## Rattus norvegicus Gtf3c2 General transcription factor 3C polypeptide 2

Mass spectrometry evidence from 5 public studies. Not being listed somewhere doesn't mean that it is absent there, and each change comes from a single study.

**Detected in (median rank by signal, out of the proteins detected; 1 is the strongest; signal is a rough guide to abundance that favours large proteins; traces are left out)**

* INS-1E cells	#3200 of 10000 (1 study)
* heart primordium	#2700 of 7200 (1 study)
* primitive heart tube	#3000 of 7100 (1 study)
* R28 cells	#2400 of 4200 (1 study)
* neurointermediate lobe of pituitary	#4700 of 7800 (1 study)
* bone marrow mesenchymal stromal cells	#5100 of 7300 (1 study)

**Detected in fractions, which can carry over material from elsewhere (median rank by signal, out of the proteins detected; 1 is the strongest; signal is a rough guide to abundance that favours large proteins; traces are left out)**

* INS-1E cells, nucleus	#1500 of 9300 (1 study)
* INS-1E cells, membranes	#2100 of 9300 (1 study)

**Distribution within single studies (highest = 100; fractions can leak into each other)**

* fractions of INS-1E cells: nucleus 100, membranes 54, whole 29, cytoplasm 6

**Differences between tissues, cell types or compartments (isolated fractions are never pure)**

* cytoplasm vs total lysate — Rattus norvegicus INS-1E cells — 6× lower (n=3)
* nucleus vs total lysate — Rattus norvegicus INS-1E cells — 3.2× higher (n=3)